## Copb2 (Coatomer subunit beta') in Mus musculus (entries 1 to 249 of 499)

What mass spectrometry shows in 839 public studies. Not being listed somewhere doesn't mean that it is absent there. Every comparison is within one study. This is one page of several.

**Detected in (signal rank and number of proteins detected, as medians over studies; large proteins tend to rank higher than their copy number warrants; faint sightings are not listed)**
- B16 cells: #120 of 5600 (1 study)
- sublingual gland: #110 of 3900 (1 study)
- submandibular gland: #130 of 3900 (1 study)
- skin fibroblasts: #170 of 5400 (1 study)
- B16-F10 cells: #200 of 7400 (1 study)
- lacrimal gland: #92 of 1500 (1 study)
- proximal colon: #210 of 5900 (1 study)
- colon epithelium (Mus musculus with Citrobacter rodentium): #220 of 6300 (1 study)
- distal colon: #220 of 6000 (1 study)
- pancreas: #200 of 4800 (4 studies, 35 to 440)
- activated CD4+ T cells: #200 of 4600 (2 studies, 190 to 200)
- pancreatic islets: #220 of 5500 (7 studies, 97 to 350)
- lung fibroblasts: #260 of 7100 (1 study)
- lymph node T cells: #260 of 7000 (1 study)
- N9 microglia: #240 of 6300 (1 study)
- NSC-34 cells: #240 of 6300 (1 study)
- embryo head: #270 of 7400 (1 study)
- LLC cells: #240 of 5500 (1 study)
- pericytes: #230 of 5000 (1 study)
- late 2-cell embryo: #240 of 5200 (2 studies, 230 to 260)
- late 1-cell embryo: #270 of 5200 (2 studies, 240 to 300)
- fibroblasts: #300 of 6400 (2 studies, 130 to 470)
- Paneth cells: #260 of 4600 (1 study)
- germinal vesicle oocytes: #240 of 3800 (2 studies, 230 to 240)
- jejunum: #270 of 4500 (4 studies, 96 to 460)
- forebrain: #360 of 7600 (1 study)
- Paneth cells (Mus musculus with Salmonella enterica): #280 of 4600 (1 study)
- granulosa cells: #240 of 3200 (1 study)
- podocytes: #320 of 5500 (2 studies, 300 to 340)
- liver sinusoidal endothelial cells: #350 of 6500 (1 study)
- 8-cell embryo: #190 of 1900 (4 studies, 150 to 280)
- large intestine: #380 of 7300 (1 study)
- ML-1 cells: #370 of 7000 (1 study)
- anterior presomitic mesoderm: #390 of 7500 (1 study)
- spinal cord neural stem cells: #330 of 5400 (1 study)
- cortical astrocytes: #290 of 3900 (2 studies, 110 to 460)
- cardiac outflow tract: #370 of 6200 (1 study)
- somites: #400 of 7500 (1 study)
- nucleus pulposus: #310 of 4300 (1 study)
- NCU10K cells: #280 of 3600 (1 study)
- naive CD4+ T cells: #300 of 3800 (3 studies, 240 to 590)
- lymph node fibroblastic reticular cells: #260 of 2800 (1 study)
- MII oocytes: #300 of 3800 (4 studies, 220 to 400)
- morula: #240 of 2400 (4 studies, 190 to 380)
- posterior presomitic mesoderm: #420 of 7400 (1 study)
- 4-cell embryo: #200 of 1700 (4 studies, 160 to 320)
- glomeruli: #490 of 9700 (1 study)
- head: #380 of 5800 (1 study)
- preosteoclasts: #370 of 5600 (1 study)
- paw skin: #420 of 6900 (2 studies, 360 to 470)
- Hoxb8-FL cells: #260 of 2600 (1 study)
- alveolar type 2 cells: #310 of 3700 (1 study)
- spermatocytes: #440 of 7000 (1 study)
- gastric epithelial cells: #350 of 4400 (1 study)
- tenocytes: #420 of 6200 (1 study)
- lineage-negative bone marrow cells: #340 of 4000 (1 study)
- liver endothelial cells: #350 of 4100 (1 study)
- colon (Mus musculus with Citrobacter rodentium): #380 of 4700 (1 study)
- metaphase II oocytes: #220 of 1600 (1 study)
- activated B cells: #480 of 7800 (2 studies, 310 to 660)
- bEnd.3 cells: #400 of 5300 (2 studies, 340 to 460)
- colon epithelial cells: #380 of 4700 (5 studies, 130 to 500)
- lung tumor: #390 of 5000 (2 studies, 200 to 580)
- retinal progenitor cells: #380 of 4700 (1 study)
- AML cells: #420 of 5600 (1 study)
- blood progenitor cells: #510 of 8300 (1 study)
- blood myeloid cells: #440 of 6000 (1 study)
- embryo: #420 of 5400 (2 studies, 380 to 470)
- colon: #340 of 3300 (12 studies, middle half 300 to 480)
- spleen T cells: #340 of 3300 (1 study)
- MH22a cells: #470 of 6300 (1 study)
- kidney glomerulus: #560 of 8800 (1 study)
- spinal cord macrophages: #540 of 8400 (1 study)
- MutuDC cells: #480 of 6400 (1 study)
- spermatogonia: #460 of 5900 (2 studies, 450 to 470)
- thymus: #530 of 7800 (3 studies, 410 to 530)
- intestine: #470 of 6000 (4 studies, 210 to 1200)
- cortical neurons (Mus musculus with West Nile virus): #420 of 4800 (1 study)
- tail tendon: #290 of 2300 (1 study)
- dorsal root ganglion: #540 of 7900 (3 studies, 520 to 680)
- 2-cell embryo: #260 of 1800 (2 studies, 220 to 310)
- cytotoxic T cells: #500 of 6600 (5 studies, 420 to 580)
- lung neutrophils: #390 of 4000 (2 studies)
- cortical thymic epithelial cells: #340 of 2900 (1 study)
- MEF cells: #450 of 5100 (1 study)
- forepaw: #370 of 3500 (1 study)
- calvarial osteoblasts: #450 of 4800 (1 study)
- naive CD8+ T cells: #440 of 4700 (2 studies, 390 to 500)
- diaphragm: #500 of 6100 (1 study)
- glomerular endothelial cells: #410 of 4000 (1 study)
- Th17 cells: #450 of 4600 (2 studies, 320 to 580)
- iKras PDAC cells: #480 of 5100 (1 study)
- Ba/F3 cells: #470 of 4900 (3 studies, 440 to 580)
- embryonic fibroblasts: #470 of 4800 (26 studies, middle half 380 to 670)
- cardiac endothelial cells: #320 of 2100 (1 study)
- cancer-associated fibroblasts: #510 of 5500 (1 study)
- forebrain excitatory neurons: #470 of 4700 (1 study)
- 1-cell embryo: #310 of 2000 (2 studies, 240 to 390)
- intestinal epithelial cells: #600 of 7300 (1 study)
- back skin: #420 of 3600 (1 study)
- alveolar macrophages: #450 of 4000 (1 study)
- T-cell blasts: #460 of 4100 (1 study)
- NIH-3T3 cells: #510 of 4900 (7 studies, 300 to 1600)
- testis: #530 of 5200 (9 studies, middle half 450 to 780)
- type II pneumocytes: #300 of 1600 (1 study)
- spinal cord stem cell cultures: #520 of 4900 (1 study)
- osteoclasts: #440 of 3400 (1 study)
- gastruloids: #530 of 5000 (1 study)
- AML12 cells: #480 of 4100 (3 studies, 440 to 820)
- periodontal ligament: #170 of 500 (1 study)
- lens: #420 of 3100 (2 studies, 400 to 450)
- oocytes: #340 of 2000 (8 studies, middle half 290 to 510)
- ovary: #650 of 6900 (2 studies, 370 to 920)
- stomach: #680 of 7700 (3 studies, 510 to 700)
- small intestine: #570 of 5200 (3 studies, 460 to 820)
- sciatic nerve: #580 of 5500 (6 studies, 190 to 1900)
- reprogrammed hepatocytes: #490 of 3800 (1 study)
- cortico-hippocampal neurons: #490 of 3800 (1 study)
- C2C12 cells: #620 of 6100 (2 studies, 410 to 830)
- natural killer cells: #540 of 4600 (2 studies, 430 to 650)
- intestinal organoids: #540 of 4600 (3 studies, 510 to 590)
- B cells: #630 of 6000 (3 studies, 310 to 840)
- gonadal adipose tissue: #650 of 6400 (1 study)
- neocortex: #580 of 5100 (1 study)
- CGR8 cells: #630 of 6000 (1 study)
- visceral adipose tissue: #650 of 6300 (2 studies, 630 to 670)
- subcutaneous adipose tissue: #640 of 6200 (2 studies, 630 to 660)
- CD8+ T cells: #670 of 6500 (15 studies, middle half 480 to 930)
- mast cells: #680 of 6600 (1 study)
- subcutaneous white adipose tissue: #650 of 6100 (3 studies, 470 to 970)
- T cells: #600 of 5100 (4 studies, 270 to 780)
- kidney medullary cells: #550 of 4200 (1 study)
- muscle satellite cells: #440 of 2700 (1 study)
- bone marrow neutrophils: #540 of 4000 (3 studies, 370 to 860)
- blastocyst: #550 of 4200 (5 studies, 360 to 1900)
- blood basophils: #520 of 3700 (1 study)
- thalamus: #810 of 8800 (1 study)
- spleen: #690 of 6300 (12 studies, middle half 450 to 950)
- adipose tissue: #700 of 6500 (1 study)
- spleen B cells: #670 of 5900 (2 studies, 660 to 680)
- mesangial cells: #520 of 3500 (1 study)
- bone marrow-derived macrophages: #520 of 3600 (13 studies, middle half 310 to 750)
- neuroblastoma tumor: #800 of 8200 (2 studies, 720 to 890)
- γδT17 cells: #690 of 6100 (1 study)
- bone marrow monocytes: #570 of 4100 (1 study)
- full-grown oocytes: #510 of 3200 (2 studies, 440 to 580)
- prostate: #500 of 3100 (2 studies, 470 to 530)
- bone marrow-derived dendritic cells: #490 of 2900 (2 studies)
- peritoneal mast cells: #630 of 4700 (1 study)
- activated splenocytes: #650 of 5000 (1 study)
- cultured microglia: #770 of 7000 (1 study)
- Th2 cells: #780 of 7200 (2 studies, 400 to 1200)
- cecum: #610 of 4200 (1 study)
- thoracic aorta: #620 of 4400 (2 studies, 570 to 670)
- lung: #690 of 5400 (20 studies, middle half 490 to 880)
- pancreatic epithelial cells: #690 of 5400 (1 study)
- hepatocytes: #600 of 3900 (5 studies, 390 to 1800)
- TtT/GF cells: #420 of 2000 (1 study)
- small mesenteric artery: #310 of 1100 (1 study)
- neural retina: #760 of 6200 (2 studies, 590 to 930)
- cecal submucosal edema: #440 of 2100 (1 study)
- bone marrow-derived dendritic cells (Mus musculus with Murine coronavirus): #490 of 2600 (1 study)
- lens fiber cells: #470 of 2300 (1 study)
- MPC3 cells: #490 of 2500 (1 study)
- CD4+ T cells: #760 of 6100 (9 studies, middle half 490 to 800)
- trachea: #360 of 1300 (1 study)
- IMG microglial cells: #880 of 7700 (2 studies, 810 to 940)
- bone marrow inflammatory monocytes: #820 of 6700 (1 study)
- inhibitory forebrain neurons: #610 of 3800 (1 study)
- gonadal white adipocytes: #880 of 7600 (1 study)
- peritoneal exudate cells: #700 of 4700 (1 study)
- CLU177 cells: #660 of 4100 (1 study)
- bone marrow pro/pre-B cells: #660 of 4200 (1 study)
- kidney: #730 of 5100 (27 studies, middle half 580 to 880)
- colonic mucus: #400 of 1500 (1 study)
- leukemia stem cells: #800 of 6100 (2 studies, 780 to 830)
- MIN6 cells: #780 of 5600 (2 studies, 290 to 1300)
- intestinal villus: #330 of 1000 (1 study)
- macrophages: #770 of 5500 (2 studies, 680 to 850)
- mIMCD-3 cells: #740 of 5100 (2 studies, 670 to 800)
- pulmonary artery smooth muscle cells: #490 of 2200 (1 study)
- prefrontal cortex: #800 of 5600 (4 studies, 620 to 1000)
- primary myoblasts: #760 of 5000 (2 studies, 640 to 870)
- brain endothelial cells: #650 of 3700 (6 studies, 430 to 1000)
- immortalized macrophages: #760 of 4900 (1 study)
- oocytes and preimplantation embryos: #550 of 2600 (1 study)
- neural stem cells: #640 of 3600 (4 studies, 410 to 840)
- pancreatic cancer organoids: #770 of 5100 (1 study)
- induced regulatory T cells: #660 of 3800 (1 study)
- KPK cells: #650 of 3700 (1 study)
- microglia: #810 of 5600 (10 studies, middle half 660 to 1600)
- J774A.1 cells: #610 of 3200 (2 studies, 200 to 1000)
- embryonic stem cells: #770 of 5000 (25 studies, middle half 650 to 1000)
- Neuro-2a cells: #910 of 6900 (3 studies, 730 to 1100)
- skin: #560 of 2600 (4 studies, 370 to 810)
- tear fluid: #400 of 1300 (2 studies, 120 to 670)
- RAW264.7 cells: #780 of 5100 (4 studies, 460 to 1400)
- calvaria: #740 of 4600 (1 study)
- mini-oocytes: #870 of 6000 (1 study)
- peripheral nerve: #610 of 2900 (1 study)
- Pfa1 cells: #720 of 4100 (1 study)
- liver: #770 of 4600 (92 studies, middle half 510 to 910)
- neural progenitor cells: #550 of 2400 (3 studies, 340 to 670)
- colon enterocytes: #440 of 1500 (1 study)
- dendritic cells: #270 of 560 (1 study)
- 3T3-L1 adipocytes: #620 of 3000 (1 study)
- round spermatids: #890 of 6100 (2 studies, 630 to 1200)
- hepatocellular carcinoma tumor: #380 of 1100 (1 study)
- BV-2 cells: #900 of 6000 (5 studies, 810 to 1200)
- Hoxb8-derived macrophages: #840 of 5100 (2 studies, 700 to 980)
- cortical neurons: #820 of 4900 (9 studies, middle half 490 to 1200)
- colon secretory progenitor cells: #390 of 1100 (1 study)
- lung tumor-derived cells: #500 of 1800 (1 study)
- small intestine epithelium: #770 of 4200 (2 studies, 560 to 970)
- hematopoietic progenitor cells: #960 of 6600 (1 study)
- J774A.1 cells (Mus musculus with Mycobacterium smegmatis): #250 of 430 (1 study)
- preCFU-E bone marrow progenitors: #790 of 4400 (1 study)
- midbrain: #850 of 5100 (1 study)
- LM3 cells: #920 of 5800 (1 study)
- bone marrow: #810 of 4400 (4 studies, 730 to 1000)
- intestinal crypts: #750 of 3800 (2 studies, 720 to 770)
- peritoneal macrophages: #1000 of 6800 (1 study)
- muscle stem cells: #960 of 5900 (2 studies, 850 to 1100)
- embryonic cerebral cortex: #980 of 6200 (2 studies, 720 to 1200)
- sperm: #820 of 4200 (3 studies, 380 to 1600)
- splenic CD4+ T cells: #520 of 1700 (1 study)
- pluripotent stem cells: #1100 of 7000 (1 study)
- C2C12 myotubes: #780 of 3700 (4 studies, 83 to 1300)
- preMegE bone marrow progenitors: #830 of 4200 (1 study)
- forearm bone: #1000 of 6400 (1 study)
- cortical cultures: #850 of 4200 (1 study)
- epididymal white adipose tissue: #910 of 4800 (5 studies, 190 to 1200)
- small cell lung cancer cells: #1000 of 5700 (1 study)
- glomerulus: #860 of 4100 (4 studies, 590 to 1300)
- colon absorptive progenitor cells: #540 of 1600 (1 study)
- ileum: #540 of 1600 (3 studies, 280 to 540)
- dorsal root ganglion macrophages: #580 of 1900 (1 study)
- middle cerebral artery: #440 of 1100 (1 study)
- cortical GFP-negative cells: #870 of 3900 (2 studies, 750 to 990)
- muscle: #840 of 3500 (2 studies, 810 to 870)
- brown adipose tissue: #940 of 4300 (11 studies, middle half 840 to 1100)
- pelvis: #1100 of 6100 (1 study)
- primary neurons: #1400 of 9200 (1 study)
- Y1 cells: #840 of 3400 (1 study)
- left atrium: #1000 of 5300 (2 studies, 800 to 1300)
- immortalized bone marrow-derived macrophages: #970 of 4400 (5 studies, 310 to 1600)
- right atrium: #1100 of 5500 (2 studies, 790 to 1400)
- hippocampal neurons: #1300 of 7300 (2 studies, 670 to 1900)
- lung adenocarcinoma cells: #1100 of 5500 (1 study)